== Washc1 (WH2 domain-containing protein) in Cavia porcellus ==

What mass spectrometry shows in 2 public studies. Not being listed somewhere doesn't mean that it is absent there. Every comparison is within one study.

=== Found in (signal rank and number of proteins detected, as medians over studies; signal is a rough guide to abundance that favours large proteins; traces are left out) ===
- choroid [#2800 of 6700 (1 study)]
- sclera [#3600 of 6100 (1 study)]
- retina [#3800 of 6600 (1 study)]

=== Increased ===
- left ventricle free wall of guinea pig hearts; aortic constriction plus isoproterenol heart failure vs sham control: 1.5x (n=4)